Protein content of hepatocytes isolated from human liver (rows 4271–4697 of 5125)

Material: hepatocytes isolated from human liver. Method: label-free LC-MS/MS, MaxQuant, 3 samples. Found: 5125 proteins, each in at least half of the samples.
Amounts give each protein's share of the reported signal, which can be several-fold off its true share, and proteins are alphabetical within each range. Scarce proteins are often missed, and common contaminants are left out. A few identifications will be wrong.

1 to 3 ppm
Gene	Protein
ABHD17B	Alpha/beta hydrolase domain-containing protein 17B
ACSL6	Long-chain-fatty-acid--CoA ligase 6
ADA2	Adenosine deaminase 2
ADNP	Activity-dependent neuroprotector homeobox protein
ADSS2	Adenylosuccinate synthetase isozyme 2
AFG2B	ATPase family gene 2 protein homolog B
AJUBA	LIM domain-containing protein ajuba
AKAP17A	A-kinase anchor protein 17A
ANKHD1	Ankyrin repeat and KH domain-containing protein 1
ANKRD44	Serine/threonine-protein phosphatase 6 regulatory ankyrin repeat subunit B
ANKZF1	tRNA endonuclease ANKZF1
APBB1IP	Amyloid beta A4 precursor protein-binding family B member 1-interacting protein
APPL2	DCC-interacting protein 13-beta
ARFIP2	Arfaptin-2
ARHGAP5	Rho GTPase-activating protein 5
ARHGEF26	Rho guanine nucleotide exchange factor 26
ARPIN	Arpin
ASPSCR1	Tether containing UBX domain for GLUT4
ATAD3B	ATPase family AAA domain-containing protein 3B
ATG16L1	Autophagy-related protein 16-1
ATP13A3	Polyamine-transporting ATPase 13A3
ATP6AP2	Renin receptor
ATP6V0A2	V-type proton ATPase 116 kDa subunit a 2
ATP7A	Copper-transporting ATPase 1
ATXN10	Ataxin-10
AURKAIP1	Small ribosomal subunit protein mS38
B3GALT6	Beta-1,3-galactosyltransferase 6
BAG5	BAG family molecular chaperone regulator 5
BAIAP2L1	BAR/IMD domain-containing adapter protein 2-like 1
BCHE	Cholinesterase
BLTP1	Bridge-like lipid transfer protein family member 1
BLTP2	Bridge-like lipid transfer protein family member 2
BNIP1	Vesicle transport protein SEC20
BNIP3L	BCL2/adenovirus E1B 19 kDa protein-interacting protein 3-like
BOLA2	BolA-like protein 2
BORCS5	BLOC-1-related complex subunit 5
C18orf32	UPF0729 protein C18orf32
C1GALT1	Glycoprotein-N-acetylgalactosamine 3-beta-galactosyltransferase 1
C9orf78	Splicing factor C9orf78
CAAP1	Caspase activity and apoptosis inhibitor 1
CADM1	Cell adhesion molecule 1
CCDC127	Coiled-coil domain-containing protein 127
CCDC85C	Coiled-coil domain-containing protein 85C
CCNDBP1	Cyclin-D1-binding protein 1
CCPG1	Cell cycle progression protein 1
CDK5	Cyclin-dependent kinase 5
CDK7	Cyclin-dependent kinase 7
CEP164	Centrosomal protein of 164 kDa
CETN2	Centrin-2
CHI3L1	Chitinase-3-like protein 1
CHMP1B	Charged multivesicular body protein 1b
CHMP7	Charged multivesicular body protein 7
CHST14	Carbohydrate sulfotransferase 14
CIAO3	Cytosolic iron-sulfur assembly component 3
CLCN5/CLCN4	H(+)/Cl(-) exchange transporter 5
CLEC4G	C-type lectin domain family 4 member G
CMC4	Cx9C motif-containing protein 4
CMTR1	Cap-specific mRNA (nucleoside-2'-O-)-methyltransferase 1
CNEP1R1	Nuclear envelope phosphatase-regulatory subunit 1
CNOT11	CCR4-NOT transcription complex subunit 11
CNOT3	CCR4-NOT transcription complex subunit 3
CNOT6L/CNOT6	CCR4-NOT transcription complex subunit 6-like
CNPY4	Protein canopy homolog 4
COG2	Conserved oligomeric Golgi complex subunit 2
COG8	Conserved oligomeric Golgi complex subunit 8
COMMD1	COMM domain-containing protein 1
COMMD2	COMM domain-containing protein 2
COMMD8	COMM domain-containing protein 8
CPNE2	Copine-2
CPSF4	Cleavage and polyadenylation specificity factor subunit 4
CRELD1	Protein disulfide isomerase CRELD1
CRTC1	CREB-regulated transcription coactivator 1
CSK	Tyrosine-protein kinase CSK
CTCF	Transcriptional repressor CTCF
CTNNAL1	Alpha-catulin
CTR9	RNA polymerase-associated protein CTR9 homolog
CYB561A3	Lysosomal membrane ascorbate-dependent ferrireductase CYB561A3
CYB5D2	Neuferricin
CYP4F22	Ultra-long-chain fatty acid omega-hydroxylase
DCN	Decorin
DCTN6	Dynactin subunit 6
DDB2	DNA damage-binding protein 2
DDX31	ATP-dependent DNA helicase DDX31
DDX56	Probable ATP-dependent RNA helicase DDX56
DDX60	Probable ATP-dependent RNA helicase DDX60
DEGS1	Sphingolipid delta(4)-desaturase DES1
DHFR	Dihydrofolate reductase
DHRS11	Dehydrogenase/reductase SDR family member 11
DHX37	Probable ATP-dependent RNA helicase DHX37
DIS3L2	DIS3-like exonuclease 2
DNAJC30	DnaJ homolog subfamily C member 30, mitochondrial
DNTTIP2	Deoxynucleotidyltransferase terminal-interacting protein 2
DOCK5	Dedicator of cytokinesis protein 5
DPF2	Zinc finger protein ubi-d4
DPY19L3	Protein C-mannosyl-transferase DPY19L3
DPY19L4	Probable C-mannosyltransferase DPY19L4
EDEM1	ER degradation-enhancing alpha-mannosidase-like protein 1
EHMT2	Histone-lysine N-methyltransferase EHMT2
ELMO1	Engulfment and cell motility protein 1
ELMO2	Engulfment and cell motility protein 2
ELOVL1	Very long chain fatty acid elongase 1
EMG1	Ribosomal RNA small subunit methyltransferase NEP1
ENOPH1	Enolase-phosphatase E1
ENTPD4	Ectonucleoside triphosphate diphosphohydrolase 4
EOGT	EGF domain-specific O-linked N-acetylglucosamine transferase
EPB41L3	Band 4.1-like protein 3
EPS8	Epidermal growth factor receptor kinase substrate 8
ERCC2	General transcription and DNA repair factor IIH helicase subunit XPD
EXOC8	Exocyst complex component 8
EXOSC3	Exosome complex component RRP40
EXOSC8	Exosome complex component RRP43
F10	Coagulation factor X
FAM114A2	Protein FAM114A2
FAM120B	Constitutive coactivator of peroxisome proliferator-activated receptor gamma
FAM136A	Protein FAM136A
FAM151A	Protein FAM151A
FAM169A	Soluble lamin-associated protein of 75 kDa
FBXL15	F-box/LRR-repeat protein 15
FBXL6	F-box/LRR-repeat protein 6
FBXO17	F-box only protein 17
FBXO38	F-box only protein 38
FIBP	Acidic fibroblast growth factor intracellular-binding protein
FMNL2	Formin-like protein 2
FNTA	Protein farnesyltransferase/geranylgeranyltransferase type-1 subunit alpha
FOXK1	Forkhead box protein K1
FUNDC1	FUN14 domain-containing protein 1
G0S2	G0/G1 switch protein 2
GABARAPL1/GABARAP	Gamma-aminobutyric acid receptor-associated protein-like 1
GDAP2	Ganglioside-induced differentiation-associated protein 2
GGA1	ADP-ribosylation factor-binding protein GGA1
GGT5	Glutathione hydrolase 5 proenzyme
GLCE	D-glucuronyl C5-epimerase
GLMP	Glycosylated lysosomal membrane protein
GLOD5	Glyoxalase domain-containing protein 5
GLTP	Glycolipid transfer protein
GNL2	Nucleolar GTP-binding protein 2
GPKOW	G-patch domain and KOW motifs-containing protein
GRB10	Growth factor receptor-bound protein 10
GRTP1	Growth hormone-regulated TBC protein 1
GTF2F1	General transcription factor IIF subunit 1
HCFC2	Host cell factor 2
HDAC2	Histone deacetylase 2
HEXIM1	Protein HEXIM1
HIKESHI	Protein Hikeshi
HMBS	Porphobilinogen deaminase
HOMER2	Homer protein homolog 2
HSDL1	Inactive hydroxysteroid dehydrogenase-like protein 1
HSPA4L	Heat shock 70 kDa protein 4L
IFIT2	Interferon-induced protein with tetratricopeptide repeats 2
IFIT5	Interferon-induced protein with tetratricopeptide repeats 5
IMP3	U3 small nucleolar ribonucleoprotein protein IMP3
INIP	SOSS complex subunit C
INSIG2	Insulin-induced gene 2 protein
INTS12	Integrator complex subunit 12
INTS2	Integrator complex subunit 2
IRF2BPL	Probable E3 ubiquitin-protein ligase IRF2BPL
IRF3	Interferon regulatory factor 3
IRF6	Interferon regulatory factor 6
JAK1	Tyrosine-protein kinase JAK1
JCHAIN	Immunoglobulin J chain
KAT2B	Histone acetyltransferase KAT2B
KCMF1	E3 ubiquitin-protein ligase KCMF1
KDELR3	ER lumen protein-retaining receptor 3
KDM2A	Lysine-specific demethylase 2A
KDM3B	Lysine-specific demethylase 3B
KHDRBS3	KH domain-containing, RNA-binding, signal transduction-associated protein 3
LAMA5	Laminin subunit alpha-5
LAMTOR5	Ragulator complex protein LAMTOR5
LEMD3	Inner nuclear membrane protein Man1
LGALS8	Galectin-8
LIAS	Lipoyl synthase, mitochondrial
LIMS2	LIM and senescent cell antigen-like-containing domain protein 2
LIN7A	Protein lin-7 homolog A
LIPT2	Octanoyl-[acyl-carrier-protein]:protein N-octanoyltransferase LIPT2, mitochondrial
LRRC8D	Volume-regulated anion channel subunit LRRC8D
LSM8	U6 snRNA-associated Sm-like protein LSm8
LTN1	E3 ubiquitin-protein ligase listerin
LYN	Tyrosine-protein kinase Lyn
MACO1	Macoilin
MAEA	E3 ubiquitin-protein transferase MAEA
MANBAL	Protein MANBAL
MAP2K3	Dual specificity mitogen-activated protein kinase kinase 3
MAP2K4	Dual specificity mitogen-activated protein kinase kinase 4
MAP3K11	Mitogen-activated protein kinase kinase kinase 11
MAP3K7	Mitogen-activated protein kinase kinase kinase 7
MAPKAPK2	MAP kinase-activated protein kinase 2
MAPRE3	Microtubule-associated protein RP/EB family member 3
MARK2	Serine/threonine-protein kinase MARK2
MBTPS2	Membrane-bound transcription factor site-2 protease
MCM3AP	Germinal-center associated nuclear protein
MDC1	Mediator of DNA damage checkpoint protein 1
MEPCE	7SK snRNA methylphosphate capping enzyme
MEST	Mesoderm-specific transcript homolog protein
METTL1	tRNA (guanine-N(7)-)-methyltransferase
METTL13	eEF1A lysine and N-terminal methyltransferase
METTL3	N(6)-adenosine-methyltransferase catalytic subunit METTL3
MFSD9	Major facilitator superfamily domain-containing protein 9
MGRN1	E3 ubiquitin-protein ligase MGRN1
MIB2	E3 ubiquitin-protein ligase MIB2
MIEF1	Mitochondrial dynamics protein MIEF1
MINDY1	Ubiquitin carboxyl-terminal hydrolase MINDY-1
MLST8	Target of rapamycin complex subunit LST8
MOSPD2	Motile sperm domain-containing protein 2
MRPL20	Large ribosomal subunit protein bL20m
MRPL24	Large ribosomal subunit protein uL24m
MRPL30	Large ribosomal subunit protein uL30m
MSI2	RNA-binding protein Musashi homolog 2
MTA1	Metastasis-associated protein MTA1
MTMR1	Phosphatidylinositol-3-phosphate phosphatase MTMR1
MUL1	Mitochondrial ubiquitin ligase activator of NFKB 1
MYCBP2	E3 ubiquitin-protein ligase MYCBP2
N4BP2L1	NEDD4-binding protein 2-like 1
NAA30	N-alpha-acetyltransferase 30
NACC1	Nucleus accumbens-associated protein 1
NAPEPLD	N-acyl-phosphatidylethanolamine-hydrolyzing phospholipase D
NAT2	Arylamine N-acetyltransferase 2
NCCRP1	F-box only protein 50
NDUFAF5	Arginine-hydroxylase NDUFAF5, mitochondrial
NECTIN3	Nectin-3
NFKBIB	NF-kappa-B inhibitor beta
NFX1	Transcriptional repressor NF-X1
NFYA	Nuclear transcription factor Y subunit alpha
NHP2	H/ACA ribonucleoprotein complex subunit 2
NIPA1	Magnesium transporter NIPA1
NKIRAS2	NF-kappa-B inhibitor-interacting Ras-like protein 2
NMRAL1	NmrA-like family domain-containing protein 1
NMT2	Glycylpeptide N-tetradecanoyltransferase 2
NOL10	Nucleolar protein 10
NOL7	U3 small nucleolar RNA-associated protein NOL7
NOM1	Nucleolar MIF4G domain-containing protein 1
NOP16	Nucleolar protein 16
NOP53	Ribosome biogenesis protein NOP53
NOXA1	NADPH oxidase activator 1
NR2F2	COUP transcription factor 2
NR2F6	Nuclear receptor subfamily 2 group F member 6
NRF1	Nuclear respiratory factor 1
NSMCE3	Non-structural maintenance of chromosomes element 3 homolog
NSUN4	5-cytosine rRNA methyltransferase NSUN4
NSUN5	28S rRNA (cytosine-C(5))-methyltransferase
NT5DC3	5'-nucleotidase domain-containing protein 3
NUB1	NEDD8 ultimate buster 1
OAS3	2'-5'-oligoadenylate synthase 3
ONECUT2/ONECUT3/ONECUT1	One cut domain family member 2
OST4	Dolichyl-diphosphooligosaccharide--protein glycosyltransferase subunit 4
OSTF1	Osteoclast-stimulating factor 1
OTUD4	OTU domain-containing protein 4
OXR1	Oxidation resistance protein 1
P2RX4	P2X purinoceptor 4
PANK1	Pantothenate kinase 1
PCNA	Proliferating cell nuclear antigen
PCNT	Pericentrin
PCTP	Phosphatidylcholine transfer protein
PDCD4	Programmed cell death protein 4
PFDN1	Prefoldin subunit 1
PFDN5	Prefoldin subunit 5
PHPT1	14 kDa phosphohistidine phosphatase
PIGK	GPI-anchor transamidase
PIK3C3	Phosphatidylinositol 3-kinase catalytic subunit type 3
PIN1	Peptidyl-prolyl cis-trans isomerase NIMA-interacting 1
PIP4K2B	Phosphatidylinositol 5-phosphate 4-kinase type-2 beta
PITHD1	PITH domain-containing protein 1
PJA2	E3 ubiquitin-protein ligase Praja-2
PLCG2	1-phosphatidylinositol 4,5-bisphosphate phosphodiesterase gamma-2
PLD1	Phospholipase D1
PLTP	Phospholipid transfer protein
POLR1B	DNA-directed RNA polymerase I subunit RPA2
POLR2L	DNA-directed RNA polymerases I, II, and III subunit RPABC5
POM121C	Nuclear envelope pore membrane protein POM 121C
POP4	Ribonuclease P protein subunit p29
POP7	Ribonuclease P protein subunit p20
PPIL2	RING-type E3 ubiquitin-protein ligase PPIL2
PQBP1	Polyglutamine-binding protein 1
PRELP	Prolargin
PREPL	Prolyl endopeptidase-like
PSD4	PH and SEC7 domain-containing protein 4
PSEN2	Presenilin-2
PSME4	Proteasome activator complex subunit 4
PSMG2	Proteasome assembly chaperone 2
PTAR1	Protein prenyltransferase alpha subunit repeat-containing protein 1
PTBP3	Polypyrimidine tract-binding protein 3
PTK2	Focal adhesion kinase 1
PURB	Transcriptional regulator protein Pur-beta
PUS1	Pseudouridylate synthase 1 homolog
QRICH1	Transcriptional regulator QRICH1
QTRT1	Queuine tRNA-ribosyltransferase catalytic subunit 1
R3HCC1	R3H and coiled-coil domain-containing protein 1
RAB22A	Ras-related protein Rab-22A
RAB31	Ras-related protein Rab-31
RAB8B	Ras-related protein Rab-8B
RABEP2	Rab GTPase-binding effector protein 2
RAMAC	RNA guanine-N7 methyltransferase activating subunit
RARRES2	Retinoic acid receptor responder protein 2
RBCK1	RanBP-type and C3HC4-type zinc finger-containing protein 1
RBM12B	RNA-binding protein 12B
RBM34	RNA-binding protein 34
RBM5	RNA-binding protein 5
RBSN	Rabenosyn-5
RCN2	Reticulocalbin-2
RCOR1	REST corepressor 1
RFX1	MHC class II regulatory factor RFX1
RHBDD1	Rhomboid-related protein 4
RHBDD3	Rhomboid domain-containing protein 3
RIC8A	Chaperone Ric-8A
RMND5A	E3 ubiquitin-protein transferase RMND5A
RNF114	E3 ubiquitin-protein ligase RNF114
RREB1	Ras-responsive element-binding protein 1
RSAD1	Radical S-adenosyl methionine domain-containing protein 1, mitochondrial
RTF2	Replication termination factor 2
RUFY2	RUN and FYVE domain-containing protein 2
SAP130	Histone deacetylase complex subunit SAP130
SDHAF2	Succinate dehydrogenase assembly factor 2, mitochondrial
SELENOH	Selenoprotein H
SERPINB8	Serpin B8
SESN2	Sestrin-2
SGK2	Serine/threonine-protein kinase Sgk2
SGTA	Small glutamine-rich tetratricopeptide repeat-containing protein alpha
SH3TC1	SH3 domain and tetratricopeptide repeat-containing protein 1
SHARPIN	Sharpin
SHROOM3	Protein Shroom3
SIPA1L1	Signal-induced proliferation-associated 1-like protein 1
SIRPA/SIRPB1	Tyrosine-protein phosphatase non-receptor type substrate 1
SLC11A2	Natural resistance-associated macrophage protein 2
SLC16A13	Monocarboxylate transporter 13
SLC1A1	Excitatory amino acid transporter 3
SLC25A26	Mitochondrial S-adenosylmethionine carrier protein
SLC28A1	Sodium/nucleoside cotransporter 1
SLC2A9	Solute carrier family 2, facilitated glucose transporter member 9
SLC35A2	UDP-galactose translocator
SLC35D2	Nucleotide sugar transporter SLC35D2
SLC39A1	Zinc transporter ZIP1
SLC8B1	Mitochondrial sodium/calcium exchanger protein
SMAD1	Mothers against decapentaplegic homolog 1
SMAD4	Mothers against decapentaplegic homolog 4
SMARCB1	SWI/SNF-related matrix-associated actin-dependent regulator of chromatin subfamily B member 1
SMARCC1	SWI/SNF complex subunit SMARCC1
SMG5	Nonsense-mediated mRNA decay factor SMG5
SMG7	Nonsense-mediated mRNA decay factor SMG7
SMS	Spermine synthase
SNIP1	Smad nuclear-interacting protein 1
SP1	Transcription factor Sp1
SP110	Sp110 nuclear body protein
SP3	Transcription factor Sp3
SPG11	Spatacsin
SPTLC2	Serine palmitoyltransferase 2
SPTLC3	Serine palmitoyltransferase 3
SREBF2	Sterol regulatory element-binding protein 2
SRSF11	Serine/arginine-rich splicing factor 11
ST7	Suppressor of tumorigenicity 7 protein
STIM2	Stromal interaction molecule 2
STRN	Striatin
STX10	Syntaxin-10
SUGP2	SURP and G-patch domain-containing protein 2
TARBP2	RISC-loading complex subunit TARBP2
TATDN1	Deoxyribonuclease TATDN1
TBC1D20	TBC1 domain family member 20
TBCB	Tubulin-folding cofactor B
TBK1	Serine/threonine-protein kinase TBK1
TENT2	Poly(A) RNA polymerase GLD2
TEX2	Testis-expressed protein 2
TIPRL	TIP41-like protein
TLE1/TLE4	Transducin-like enhancer protein 1
TLN2	Talin-2
TMEM161B	Transmembrane protein 161B
TMEM201	Transmembrane protein 201
TMEM263	Transmembrane protein 263
TMEM47	Transmembrane protein 47
TMPPE	Transmembrane protein with metallophosphoesterase domain
TMUB2	Transmembrane and ubiquitin-like domain-containing protein 2
TNIP1	TNFAIP3-interacting protein 1
TNPO2	Transportin-2
TNRC6B	Trinucleotide repeat-containing gene 6B protein
TPCN2	Two pore channel protein 2
TPRG1L	Tumor protein p63-regulated gene 1-like protein
TRAPPC1	Trafficking protein particle complex subunit 1
TRIAP1	TP53-regulated inhibitor of apoptosis 1
TRIM41	E3 ubiquitin-protein ligase TRIM41
TRIM65	E3 ubiquitin-protein ligase TRIM65
TRMT1	tRNA (guanine(26)-N(2))-dimethyltransferase
TSNAX	Translin-associated protein X
TSR1	Pre-rRNA-processing protein TSR1 homolog
TTC9C	Tetratricopeptide repeat protein 9C
UBE2O	(E3-independent) E2 ubiquitin-conjugating enzyme
UBP1	Upstream-binding protein 1
UBR1	E3 ubiquitin-protein ligase UBR1
UCKL1	Uridine-cytidine kinase-like 1
UNG	Uracil-DNA glycosylase
USE1	Vesicle transport protein USE1
USF2	Upstream stimulatory factor 2
USP34	Ubiquitin carboxyl-terminal hydrolase 34
USP8	Ubiquitin carboxyl-terminal hydrolase 8
UTP20	Small subunit processome component 20 homolog
UTP3	Something about silencing protein 10
UVRAG	UV radiation resistance-associated gene protein
VAMP5	Vesicle-associated membrane protein 5
VEZT	Vezatin
VPS50	Syndetin
VRK2	Serine/threonine-protein kinase VRK2
WDR33	pre-mRNA 3' end processing protein WDR33
WDR44	WD repeat-containing protein 44
YIPF1	Protein YIPF1
YIPF6	Protein YIPF6
YPEL5	Protein yippee-like 5
YTHDC1	YTH domain-containing protein 1
ZC3H4	Zinc finger CCCH domain-containing protein 4
ZC3H7A	Zinc finger CCCH domain-containing protein 7A
ZC3HC1	Zinc finger C3HC-type protein 1
ZDHHC5	Palmitoyltransferase ZDHHC5
ZNF512B	Zinc finger protein 512B
ZNF800	Zinc finger protein 800
ZNRF2	E3 ubiquitin-protein ligase ZNRF2
ZSWIM8	Zinc finger SWIM domain-containing protein 8

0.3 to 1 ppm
Gene	Description
ASF1A	Histone chaperone ASF1A
CBX8	Chromobox protein homolog 8
FAM234B	Protein FAM234B
GTPBP1	GTP-binding protein 1
IWS1	Protein IWS1 homolog
LLPH	Protein LLP homolog
LSM4	U6 snRNA-associated Sm-like protein LSm4
ME1	NADP-dependent malic enzyme
NAA25	N-alpha-acetyltransferase 25, NatB auxiliary subunit
NEU3	Sialidase-3
PCMTD1	Protein-L-isoaspartate O-methyltransferase domain-containing protein 1
RAVER1	Ribonucleoprotein PTB-binding 1
RPS19BP1	Active regulator of SIRT1
SLC50A1	Sugar transporter SWEET1
TP53RK	EKC/KEOPS complex subunit TP53RK
TRAPPC4	Trafficking protein particle complex subunit 4